BT_2373 – DUF3858 domain-containing protein, Bacteroides thetaiotaomicron

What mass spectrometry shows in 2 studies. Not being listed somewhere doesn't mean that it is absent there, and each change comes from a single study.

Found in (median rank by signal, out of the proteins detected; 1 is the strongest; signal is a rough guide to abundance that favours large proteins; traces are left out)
- cultured cells (Bacteroides thetaiotaomicron with Agathobacter rectalis): #1100 of 2000 (1 study)
- cultured cells: #1200 of 2000 (1 study)

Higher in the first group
- egg-white protein vs glucose as sole carbon source, in Bacteroides thetaiotaomicron VPI-5482 cultures in minimal medium: 4.3x (n=3)
- mucin vs glucose as sole carbon source, in Bacteroides thetaiotaomicron VPI-5482 cultures in minimal medium: 3.1x (n=3)
- soy protein vs glucose as sole carbon source, in Bacteroides thetaiotaomicron VPI-5482 cultures in minimal medium: 3.2x (n=3)